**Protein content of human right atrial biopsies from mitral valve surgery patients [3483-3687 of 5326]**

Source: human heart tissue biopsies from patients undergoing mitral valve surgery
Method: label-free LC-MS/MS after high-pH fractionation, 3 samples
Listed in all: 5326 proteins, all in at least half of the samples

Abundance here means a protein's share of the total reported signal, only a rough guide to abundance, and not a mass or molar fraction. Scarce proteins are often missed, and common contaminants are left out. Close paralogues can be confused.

gene,amount (ppm)
PDLIM2,6.4
ELP2,6.4
IFT27,6.4
EDC4,6.4
ZNRD2,6.4
VTI1B,6.4
SLC12A4,6.4
DCTN6,6.3
MPP7,6.3
REPS1,6.3
RABL3,6.3
RCC2,6.3
EGLN1,6.3
NIPBL,6.3
F11,6.3
TUBB4A,6.3
XIRP2,6.3
DNAJB2,6.3
SPCS3,6.3
ZFYVE16,6.3
CEFIP,6.3
SLC25A29,6.3
RILP,6.3
ASPA,6.3
NFIA,6.3
PAIP1,6.3
TRIM32,6.3
TCEA1,6.2
HNRNPLL,6.2
BNIP3,6.2
SENP8,6.2
GPAT3,6.2
SRSF6,6.2
SH3BGRL2,6.2
MICAL3,6.2
NUP62,6.2
CDK11A/CDK11B,6.2
GCLM,6.2
DCAF11,6.1
GGA1,6.1
CHM,6.1
ABCA6,6.1
VPS37C,6.1
GALNT2,6.1
ABCD2,6.1
RAF1,6.1
PTGS1,6.1
RMND1,6.1
DCTN5,6.1
GIT1,6.1
GABARAPL1,6.1
GGA3,6.1
CYP27A1,6
MBLAC2,6
TNPO2,6
RNASE4,6
CD99L2,6
DOCK7,6
ILKAP,6
SHOC2,6
PLBD2,6
EFHD1,6
ANGPTL2,6
SORT1,6
GGPS1,6
DAP,6
ZRANB2,6
SLC2A1,6
RAC2,5.9
NEFL,5.9
PPP2R2D,5.9
C1QA,5.9
FDX2,5.9
BAG1,5.9
SMAD4,5.9
NUMB,5.9
PRPF31,5.9
ACAD11,5.9
XRN1,5.9
GLB1,5.9
NUDCD2,5.9
RAB6B,5.9
PIP4K2C,5.9
MTM1,5.9
JPT1,5.9
RTN2,5.9
CALCOCO2,5.8
SIN3A,5.8
DSC2,5.8
EIF2B1,5.8
TAPBP,5.8
NOP58,5.8
SLC3A2,5.8
PRKAR1B,5.8
DECR2,5.8
LYVE1,5.8
PLEKHA2,5.8
CFP,5.8
CDK4,5.8
CNPY4,5.8
GUSB,5.8
GOPC,5.8
VPS53,5.8
ARL2,5.8
PCDH1,5.7
TOMM40L,5.7
RBM25,5.7
LSM1,5.7
ARMC10,5.7
COA7,5.7
TK2,5.7
SCG2,5.7
TRIAP1,5.7
MSTO1,5.7
OSBPL9,5.7
EPM2A,5.7
NFIX,5.7
ICAM2,5.7
FHOD3,5.7
CARD19,5.7
CD46,5.6
TBC1D13,5.6
PLCD3,5.6
TBC1D24,5.6
ZFR,5.6
CUTC,5.6
LIMD1,5.6
SNTB1,5.6
VPS51,5.6
MMP2,5.6
CLEC16A,5.6
IGSF1,5.6
FOXK1,5.6
RPGRIP1L,5.6
TIMM10B,5.6
BTN3A3,5.6
DPM1,5.6
STX18,5.6
USP24,5.5
CRTAC1,5.5
AKT1S1,5.5
TRIM21,5.5
MYO6,5.5
NPPB,5.5
ITGA8,5.5
XRN2,5.5
WDR26,5.5
TMX1,5.5
NEFM,5.5
CUEDC1,5.5
USP13,5.5
NFIB,5.5
GON7,5.5
PKN1,5.5
RAB22A,5.5
CAPN5,5.5
PYROXD2,5.5
PCID2,5.5
JAG1,5.5
KPNA1,5.5
CNOT4,5.4
FBN2,5.4
DENND10,5.4
AKT2,5.4
TFCP2,5.4
MIEF1,5.4
UBE2R2,5.4
TGFBRAP1,5.4
CDKN1B,5.4
ARHGEF6,5.4
ASPSCR1,5.4
CELF1,5.4
MPZ,5.4
MKRN2,5.4
FGFR1,5.4
DOHH,5.4
COX18,5.4
CDC37L1,5.3
RAB8B,5.3
TRAPPC3,5.3
STT3A,5.3
SRSF9,5.3
UBE3C,5.3
IRF6,5.3
DTD1,5.3
TTC7B,5.3
BABAM2,5.3
CADM1,5.3
ELP1,5.3
ATP11A,5.3
SYNRG,5.3
THBD,5.3
ATG16L1,5.3
STX5,5.3
SMAP1,5.3
FNBP1,5.3
SSH3,5.3
PPP4R1,5.3
RCN2,5.3
TMEM119,5.3
DMAC2,5.2
RBMXL1,5.2
FRMD8,5.2
ERAP2,5.2
TUBA1C,5.2